**Patellin-3 (PATL3) in Arabidopsis thaliana**

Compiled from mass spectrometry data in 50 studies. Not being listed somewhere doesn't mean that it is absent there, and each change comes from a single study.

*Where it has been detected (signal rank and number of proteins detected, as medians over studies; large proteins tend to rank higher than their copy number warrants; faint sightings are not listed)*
- root  #340 of 5700 (6 studies, 110 to 870)
- leaf epidermis  #420 of 3700 (1 study)
- seed  #620 of 4400 (2 studies, 610 to 630)
- leaf trichomes  #290 of 940 (1 study)
- leaf epidermis (Arabidopsis thaliana with Fusarium graminearum)  #670 of 3600 (1 study)
- dry seed  #810 of 2800 (1 study)
- shoot  #1100 of 4400 (5 studies, 490 to 1700)
- leaf  #970 of 3100 (7 studies, 630 to 1700)
- whole plant  #1200 of 4600 (5 studies, 670 to 2900)
- cell suspension culture  #1400 of 4800 (1 study)
- seedling  #1300 of 4200 (16 studies, middle half 1100 to 1700)
- rosette  #1200 of 3100 (4 studies, 950 to 1400)
- seedling (Arabidopsis thaliana with Actinacidiphila bryophytorum)  #1600 of 2400 (1 study)

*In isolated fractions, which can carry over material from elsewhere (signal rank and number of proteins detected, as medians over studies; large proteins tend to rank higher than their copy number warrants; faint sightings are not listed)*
- root, plasma membrane  #390 of 4800 (1 study)
- seed, monosomes  #1100 of 6300 (1 study)
- seed, polysomes  #1300 of 5300 (1 study)
- cell suspension culture, soluble fraction  #1700 of 6000 (1 study)

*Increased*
- Cvi-0 vs Col-0, imbibed seeds, monosomal fraction, in seeds of Arabidopsis thaliana accession Cvi-0 vs seeds of Arabidopsis thaliana accession Col-0: 4.2x (n=3)
- Cvi-0 vs Col-0, imbibed seeds, polysomal fraction, in seeds of Arabidopsis thaliana accession Cvi-0 vs seeds of Arabidopsis thaliana accession Col-0: 3.3x (n=3)
- carbon starvation vs control with carbon, in atg8 nine-gene mutant, in Arabidopsis thaliana plants: 1.6x (n=4)

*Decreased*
- proUBQ10::sfGFP-MfnG (OMY-producing) vs wild type, in roots of 14-day-old Arabidopsis thaliana seedlings grown on MS Gelzan plates: 1.8x (n=3)

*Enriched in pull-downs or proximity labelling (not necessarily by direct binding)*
- BIN2-YFP-TurboID vs YFP-YFP-TurboID proximity labeling, in transgenic Arabidopsis thaliana seedlings expressing TurboID fusions, grown 16 days on 14N or 15N medium: 26x (n=2)
- TurboID-YFP-LTI6b pull-down vs untagged rhm1-1 background, in streptavidin pull-downs from biotin-treated rhm1-1 mutant seedlings expressing TurboID-YFP-LTI6b vs streptavidin pull-downs from biotin-treated rhm1-1 mutant seedlings without TurboID construct: quantified only in LTI6b in rhm1-1 (n=3)
- TurboID-YFP-REM1.2 vs Col-0 without TurboID, both in 0.5 M sorbitol for 15 min, in streptavidin pull-downs of biotinylated proteins from five-day-old Arabidopsis thaliana seedlings: 70x (n=3)
- TurboID-ROP6 pull-down vs TurboID-YFP alone, both IAA-treated, in streptavidin pull-downs from 7-day-old Arabidopsis thaliana seedlings expressing TurboID-Venus-ROP6 vs streptavidin pull-downs from 7-day-old Arabidopsis thaliana seedlings expressing TurboID-YFP: 4x (n=3)

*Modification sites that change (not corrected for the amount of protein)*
- K443 ubiquitination (K-ε-GG) (Q56Z59): dexamethasone (10 µM, 6 h, VND7 induction) vs mock, in VND7-VP16-GR line, in 10-day-old Arabidopsis thaliana seedlings: 1.6x higher (n=4)